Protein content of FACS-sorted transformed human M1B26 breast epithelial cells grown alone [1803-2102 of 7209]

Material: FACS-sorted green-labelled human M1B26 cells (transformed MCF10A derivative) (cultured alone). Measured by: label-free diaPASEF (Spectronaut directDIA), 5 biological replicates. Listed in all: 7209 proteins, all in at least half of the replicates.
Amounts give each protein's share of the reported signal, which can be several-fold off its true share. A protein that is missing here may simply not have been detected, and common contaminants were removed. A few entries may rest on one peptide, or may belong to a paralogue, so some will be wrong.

Rank,Gene,Name,Abundance (ppm)
1803,ARL2,ADP-ribosylation factor-like protein 2,88
1804,SVIL,Supervillin,88
1805,FN3KRP,Ketosamine-3-kinase,88
1806,TATDN1,Deoxyribonuclease TATDN1,88
1807,RAB3GAP1,Rab3 GTPase-activating protein catalytic subunit,88
1808,RAB3D,Ras-related protein Rab-3D,88
1809,DNAJC19,Mitochondrial import inner membrane translocase subunit TIM14,88
1810,NLRP13,"NACHT, LRR and PYD domains-containing protein 13",88
1811,PGLS,6-phosphogluconolactonase,88
1812,DFFA,DNA fragmentation factor subunit alpha,88
1813,NAE1,NEDD8-activating enzyme E1 regulatory subunit,88
1814,PHF6,PHD finger protein 6,88
1815,SPART,Spartin,87
1816,NCBP2,Nuclear cap-binding protein subunit 2,87
1817,RAB8A,Ras-related protein Rab-8A,87
1818,CD2AP,CD2-associated protein,87
1819,RFC2,Replication factor C subunit 2,87
1820,MMP14,Matrix metalloproteinase-14,87
1821,AIP,AH receptor-interacting protein,87
1822,CCAR1,Cell division cycle and apoptosis regulator protein 1,87
1823,PCCB,"Propionyl-CoA carboxylase beta chain, mitochondrial",87
1824,SEC23IP,SEC23-interacting protein,87
1825,TSG101,Tumor susceptibility gene 101 protein,87
1826,RBM12,RNA-binding protein 12,87
1827,CBX5,Chromobox protein homolog 5,87
1828,ZC3H15,Zinc finger CCCH domain-containing protein 15,87
1829,CUL3,Cullin-3,86
1830,STAU2,Double-stranded RNA-binding protein Staufen homolog 2,86
1831,ARHGEF16,Rho guanine nucleotide exchange factor 16,86
1832,P4HA2,Prolyl 4-hydroxylase subunit alpha-2,86
1833,RPL7L1,Ribosomal protein uL30-like,86
1834,YTHDF1,YTH domain-containing family protein 1,86
1835,COPS5,COP9 signalosome complex subunit 5,86
1836,DNAJC2,DnaJ homolog subfamily C member 2,86
1837,TXLNA,Alpha-taxilin,86
1838,LSM8,U6 snRNA-associated Sm-like protein LSm8,86
1839,MTA1,Metastasis-associated protein MTA1,86
1840,MYO6,Unconventional myosin-VI,86
1841,NLE1,Notchless protein homolog 1,85
1842,EHD2,EH domain-containing protein 2,85
1843,SLC12A2,Solute carrier family 12 member 2,85
1844,PAK1,Serine/threonine-protein kinase PAK 1,85
1845,MPHOSPH6,M-phase phosphoprotein 6,85
1846,RAB3GAP2,Rab3 GTPase-activating protein non-catalytic subunit,85
1847,MLKL,Mixed lineage kinase domain-like protein,85
1848,SMARCC1,SWI/SNF complex subunit SMARCC1,85
1849,RCL1,RNA 3'-terminal phosphate cyclase-like protein,85
1850,GATD3,"Glutamine amidotransferase-like class 1 domain-containing protein 3, mitochondrial",85
1851,CCDC50,Coiled-coil domain-containing protein 50,85
1852,OGA,Protein O-GlcNAcase,85
1853,CD9,CD9 antigen,85
1854,RRM2B,Ribonucleoside-diphosphate reductase subunit M2 B,85
1855,TP53I3,Quinone oxidoreductase PIG3,85
1856,PLPBP,Pyridoxal phosphate homeostasis protein,85
1857,SMARCA4,SWI/SNF-related matrix-associated actin-dependent regulator of chromatin subfamily A member 4,84
1858,RDH11,Retinol dehydrogenase 11,84
1859,ACOT11,Acyl-coenzyme A thioesterase 11,84
1860,COQ9,"Ubiquinone biosynthesis protein COQ9, mitochondrial",84
1861,QDPR,Dihydropteridine reductase,84
1862,IKBIP,Inhibitor of nuclear factor kappa-B kinase-interacting protein,84
1863,NEDD4L,E3 ubiquitin-protein ligase NEDD4-like,84
1864,POLR2E,"DNA-directed RNA polymerases I, II, and III subunit RPABC1",84
1865,PDS5B,Sister chromatid cohesion protein PDS5 homolog B,84
1866,CHRAC1,Chromatin accessibility complex protein 1,84
1867,TOR1AIP2,Torsin-1A-interacting protein 2,84
1868,INTS3,Integrator complex subunit 3,84
1869,TARS2,"Threonine--tRNA ligase, mitochondrial",84
1870,AAMP,Angio-associated migratory cell protein,84
1871,IDI1,Isopentenyl-diphosphate Delta-isomerase 1,84
1872,GRWD1,Glutamate-rich WD repeat-containing protein 1,83
1873,PELP1,"Proline-, glutamic acid- and leucine-rich protein 1",83
1874,APPL1,DCC-interacting protein 13-alpha,83
1875,RRP1B,Ribosomal RNA processing protein 1 homolog B,83
1876,EXOSC3,Exosome complex component RRP40,83
1877,PRPS2,Ribose-phosphate pyrophosphokinase 2,83
1878,AKAP1,"A-kinase anchor protein 1, mitochondrial",83
1879,HDAC8,Histone deacetylase 8,83
1880,EMC1,ER membrane protein complex subunit 1,83
1881,SLC25A10,Mitochondrial dicarboxylate carrier,83
1882,CD47,Leukocyte surface antigen CD47,83
1883,DCTN1,Dynactin subunit 1,83
1884,GADD45GIP1,Large ribosomal subunit protein mL64,83
1885,MMUT,"Methylmalonyl-CoA mutase, mitochondrial",83
1886,ARHGEF2,Rho guanine nucleotide exchange factor 2,82
1887,RPA2,Replication protein A 32 kDa subunit,82
1888,ARL3,ADP-ribosylation factor-like protein 3,82
1889,EXOC4,Exocyst complex component 4,82
1890,DNAJB11,DnaJ homolog subfamily B member 11,82
1891,MMS19,MMS19 nucleotide excision repair protein homolog,82
1892,ASNS,Asparagine synthetase [glutamine-hydrolyzing],82
1893,SHTN1,Shootin-1,82
1894,SPDL1,Protein Spindly,82
1895,RIDA,2-iminobutanoate/2-iminopropanoate deaminase,82
1896,GMPR2,GMP reductase 2,82
1897,FERMT1,Fermitin family homolog 1,82
1898,NUP54,Nucleoporin p54,82
1899,RPS21,Small ribosomal subunit protein eS21,82
1900,THOC3,THO complex subunit 3,82
1901,SKP1,S-phase kinase-associated protein 1,82
1902,SLC20A1,Sodium-dependent phosphate transporter 1,82
1903,ILK,Scaffold protein ILK,82
1904,SNX12,Sorting nexin-12,82
1905,RPL22L1,Ribosomal protein eL22-like,81
1906,APOO,MICOS complex subunit MIC26,81
1907,LSM3,U6 snRNA-associated Sm-like protein LSm3,81
1908,CHD3,Chromodomain-helicase-DNA-binding protein 3,81
1909,SH3GLB1,Endophilin-B1,81
1910,PDXK,Pyridoxal kinase,81
1911,ATP6V1B1,"V-type proton ATPase subunit B, kidney isoform",81
1912,AQR,RNA helicase aquarius,81
1913,NIT1,Deaminated glutathione amidase,81
1914,MCAT,"Malonyl-CoA-acyl carrier protein transacylase, mitochondrial",81
1915,BCKDHA,"2-oxoisovalerate dehydrogenase subunit alpha, mitochondrial",81
1916,C8orf33,UPF0488 protein C8orf33,81
1917,GLYR1,Cytokine-like nuclear factor N-PAC,81
1918,GIGYF2,GRB10-interacting GYF protein 2,81
1919,SCPEP1,Retinoid-inducible serine carboxypeptidase,81
1920,RPS29,Small ribosomal subunit protein uS14,81
1921,TBL2,Transducin beta-like protein 2,81
1922,CHMP1B,Charged multivesicular body protein 1b,81
1923,FAM3C,Protein FAM3C,80
1924,SLC25A22,Mitochondrial glutamate carrier 1,80
1925,NOP14,Nucleolar protein 14,80
1926,PCYT1A,Choline-phosphate cytidylyltransferase A,80
1927,CHMP1A,Charged multivesicular body protein 1a,80
1928,KYAT3,Kynurenine--oxoglutarate transaminase 3,80
1929,AASDHPPT,L-aminoadipate-semialdehyde dehydrogenase-phosphopantetheinyl transferase,80
1930,AP3M1,AP-3 complex subunit mu-1,80
1931,ACTL6A,Actin-like protein 6A,80
1932,LGALS3BP,Galectin-3-binding protein,80
1933,SACM1L,Phosphatidylinositol-3-phosphatase SAC1,80
1934,NOC3L,Nucleolar complex protein 3 homolog,80
1935,ERG28,Ergosterol biosynthetic protein 28 homolog,80
1936,PTGR1,Prostaglandin reductase 1,80
1937,ERO1B,ERO1-like protein beta,80
1938,GPHN,Gephyrin,80
1939,COL17A1,Collagen alpha-1(XVII) chain,80
1940,EXOSC9,Exosome complex component RRP45,80
1941,ARFGAP2,ADP-ribosylation factor GTPase-activating protein 2,80
1942,LAMB3,Laminin subunit beta-3,80
1943,HAGH,"Hydroxyacylglutathione hydrolase, mitochondrial",80
1944,MIA3,Transport and Golgi organization protein 1 homolog,80
1945,NEDD1,Protein NEDD1,79
1946,UCK2,Uridine-cytidine kinase 2,79
1947,MDN1,Midasin,79
1948,PPIH,Peptidyl-prolyl cis-trans isomerase H,79
1949,PC,"Pyruvate carboxylase, mitochondrial",79
1950,MICOS13,MICOS complex subunit MIC13,79
1951,PPP2R5D,Serine/threonine-protein phosphatase 2A 56 kDa regulatory subunit delta isoform,79
1952,MEMO1,Protein MEMO1,79
1953,MRPL4,Large ribosomal subunit protein uL4m,79
1954,CBX1,Chromobox protein homolog 1,79
1955,DUSP23,Dual specificity protein phosphatase 23,79
1956,CNN3,Calponin-3,79
1957,SFXN3,Sideroflexin-3,79
1958,LIG3,DNA ligase 3,79
1959,AMPD2,AMP deaminase 2,79
1960,SPAG7,Sperm-associated antigen 7,78
1961,L2HGDH,"L-2-hydroxyglutarate dehydrogenase, mitochondrial",78
1962,PRKRA,Interferon-inducible double-stranded RNA-dependent protein kinase activator A,78
1963,NDUFA7,NADH dehydrogenase [ubiquinone] 1 alpha subcomplex subunit 7,78
1964,PROSER2,Proline and serine-rich protein 2,78
1965,TSNAX,Translin-associated protein X,78
1966,HSDL2,Hydroxysteroid dehydrogenase-like protein 2,78
1967,MAP4K4,Mitogen-activated protein kinase kinase kinase kinase 4,78
1968,PLOD2,"Procollagen-lysine,2-oxoglutarate 5-dioxygenase 2",78
1969,MTX1,Metaxin-1,78
1970,PPAN,Suppressor of SWI4 1 homolog,78
1971,DYNC2LI1,Cytoplasmic dynein 2 light intermediate chain 1,78
1972,SDCBP,Syntenin-1,78
1973,C1D,Nuclear nucleic acid-binding protein C1D,78
1974,DRG1,Developmentally-regulated GTP-binding protein 1,78
1975,NCAPH,Condensin complex subunit 2,78
1976,SH3KBP1,SH3 domain-containing kinase-binding protein 1,78
1977,FLOT2,Flotillin-2,78
1978,GBA1,Lysosomal acid glucosylceramidase,78
1979,MYG1,MYG1 exonuclease,78
1980,GNAQ,Guanine nucleotide-binding protein G(q) subunit alpha,78
1981,CMC1,COX assembly mitochondrial protein homolog,78
1982,EIF2B1,Translation initiation factor eIF2B subunit alpha,77
1983,FMNL2,Formin-like protein 2,77
1984,SEC16A,Protein transport protein Sec16A,77
1985,RPS6KB2,Ribosomal protein S6 kinase beta-2,77
1986,CSTF1,Cleavage stimulation factor subunit 1,77
1987,SRXN1,Sulfiredoxin-1,77
1988,BCCIP,BRCA2 and CDKN1A-interacting protein,77
1989,AHCTF1,Protein ELYS,77
1990,GMDS,"GDP-mannose 4,6 dehydratase",77
1991,BCL7C,B-cell CLL/lymphoma 7 protein family member C,77
1992,PIH1D1,PIH1 domain-containing protein 1,77
1993,LRRFIP2,Leucine-rich repeat flightless-interacting protein 2,77
1994,FXR2,RNA-binding protein FXR2,77
1995,LRRC40,Leucine-rich repeat-containing protein 40,77
1996,APIP,Methylthioribulose-1-phosphate dehydratase,77
1997,CRK,Adapter molecule crk,77
1998,CPSF2,Cleavage and polyadenylation specificity factor subunit 2,77
1999,RNPS1,RNA-binding protein with serine-rich domain 1,77
2000,CPSF1,Cleavage and polyadenylation specificity factor subunit 1,77
2001,EXOSC2,Exosome complex component RRP4,76
2002,GRB2,Growth factor receptor-bound protein 2,76
2003,CD109,CD109 antigen,76
2004,ARHGEF7,Rho guanine nucleotide exchange factor 7,76
2005,SLFN5,Schlafen family member 5,76
2006,BMS1,Ribosome biogenesis protein BMS1 homolog,76
2007,LLPH,Protein LLP homolog,76
2008,IWS1,Protein IWS1 homolog,76
2009,NUP88,Nuclear pore complex protein Nup88,76
2010,CD59,CD59 glycoprotein,76
2011,FAM114A2,Protein FAM114A2,76
2012,PFN2,Profilin-2,76
2013,SMAD4,Mothers against decapentaplegic homolog 4,76
2014,FBLIM1,Filamin-binding LIM protein 1,76
2015,RBM28,RNA-binding protein 28,76
2016,RFC5,Replication factor C subunit 5,75
2017,QKI,KH domain-containing RNA-binding protein QKI,75
2018,LSM14A,Protein LSM14 homolog A,75
2019,VRK1,Serine/threonine-protein kinase VRK1,75
2020,STAT3,Signal transducer and activator of transcription 3,75
2021,FLAD1,FAD synthase,75
2022,STING1,Stimulator of interferon genes protein,75
2023,POLR3A,DNA-directed RNA polymerase III subunit RPC1,75
2024,PTCD3,Small ribosomal subunit protein mS39,75
2025,MRPL15,Large ribosomal subunit protein uL15m,75
2026,SARS2,"Serine--tRNA ligase, mitochondrial",75
2027,TUBGCP2,Gamma-tubulin complex component 2,75
2028,RAB32,Ras-related protein Rab-32,75
2029,ACBD3,Golgi resident protein GCP60,75
2030,MFAP1,Microfibrillar-associated protein 1,75
2031,DNAJA3,"DnaJ homolog subfamily A member 3, mitochondrial",75
2032,RMDN1,Regulator of microtubule dynamics protein 1,74
2033,WDR46,WD repeat-containing protein 46,74
2034,ATP6V0D1,V-type proton ATPase subunit d 1,74
2035,TBC1D12,TBC1 domain family member 12,74
2036,TPM1,Tropomyosin alpha-1 chain,74
2037,PLS1,Plastin-1,74
2038,NKRF,NF-kappa-B-repressing factor,74
2039,NOL10,Nucleolar protein 10,74
2040,RSU1,Ras suppressor protein 1,74
2041,ERMP1,Endoplasmic reticulum metallopeptidase 1,74
2042,GTPBP6,Putative GTP-binding protein 6,74
2043,NOP10,H/ACA ribonucleoprotein complex subunit 3,74
2044,GFPT2,Glutamine--fructose-6-phosphate aminotransferase [isomerizing] 2,74
2045,DRAP1,Dr1-associated corepressor,74
2046,OGT,UDP-N-acetylglucosamine--peptide N-acetylglucosaminyltransferase 110 kDa subunit,74
2047,PPP1CB,Serine/threonine-protein phosphatase PP1-beta catalytic subunit,74
2048,VMP1,Vacuole membrane protein 1,74
2049,NUP50,Nuclear pore complex protein Nup50,74
2050,TRMT1,tRNA (guanine(26)-N(2))-dimethyltransferase,73
2051,DCTN2,Dynactin subunit 2,73
2052,JUND,Transcription factor JunD,73
2053,LYN,Tyrosine-protein kinase Lyn,73
2054,WASHC5,WASH complex subunit 5,73
2055,ACOT1,Acyl-coenzyme A thioesterase 1,73
2056,PTPA,Serine/threonine-protein phosphatase 2A activator,73
2057,DNAJB6,DnaJ homolog subfamily B member 6,73
2058,AGPS,"Alkyldihydroxyacetonephosphate synthase, peroxisomal",73
2059,EMC7,Endoplasmic reticulum membrane protein complex subunit 7,73
2060,CUL2,Cullin-2,73
2061,EMC2,ER membrane protein complex subunit 2,73
2062,NFS1,Cysteine desulfurase,73
2063,FKBP9,Peptidyl-prolyl cis-trans isomerase FKBP9,73
2064,LEMD2,LEM domain-containing protein 2,73
2065,SURF4,Surfeit locus protein 4,73
2066,RRP1,Ribosomal RNA processing protein 1 homolog A,73
2067,PAPOLA,Poly(A) polymerase alpha,72
2068,STX7,Syntaxin-7,72
2069,PAK1IP1,p21-activated protein kinase-interacting protein 1,72
2070,CYB5B,Cytochrome b5 type B,72
2071,PLOD1,"Procollagen-lysine,2-oxoglutarate 5-dioxygenase 1",72
2072,TLK1,Serine/threonine-protein kinase tousled-like 1,72
2073,TUBB2A,Tubulin beta-2A chain,72
2074,ATXN3,Ataxin-3,72
2075,PSMG1,Proteasome assembly chaperone 1,72
2076,EIF2D,Eukaryotic translation initiation factor 2D,72
2077,BASP1,Brain acid soluble protein 1,72
2078,IL18,Interleukin-18,72
2079,PAF1,RNA polymerase II-associated factor 1 homolog,72
2080,ACSS2,"Acetyl-coenzyme A synthetase, cytoplasmic",72
2081,IFIT5,Interferon-induced protein with tetratricopeptide repeats 5,72
2082,PPP1R12A,Protein phosphatase 1 regulatory subunit 12A,72
2083,ABCF2,ATP-binding cassette sub-family F member 2,72
2084,RANBP2,E3 SUMO-protein ligase RanBP2,72
2085,ELP3,Elongator complex protein 3,72
2086,LSS,Lanosterol synthase,71
2087,ABCB7,"Iron-sulfur clusters transporter ABCB7, mitochondrial",71
2088,NUP37,Nucleoporin Nup37,71
2089,PPIE,Peptidyl-prolyl cis-trans isomerase E,71
2090,OTOG,Otogelin,71
2091,TBCD,Tubulin-specific chaperone D,71
2092,NDUFA6,NADH dehydrogenase [ubiquinone] 1 alpha subcomplex subunit 6,71
2093,NENF,Neudesin,71
2094,WBP2,WW domain-binding protein 2,71
2095,POLDIP2,Polymerase delta-interacting protein 2,71
2096,NELFB,Negative elongation factor B,71
2097,ITPR3,"Inositol 1,4,5-trisphosphate-gated calcium channel ITPR3",71
2098,ARMC1,Armadillo repeat-containing protein 1,71
2099,CD2BP2,CD2 antigen cytoplasmic tail-binding protein 2,71
2100,ARMC6,Armadillo repeat-containing protein 6,71
2101,NUMB,Protein numb homolog,71
2102,YAP1,Transcriptional coactivator YAP1,71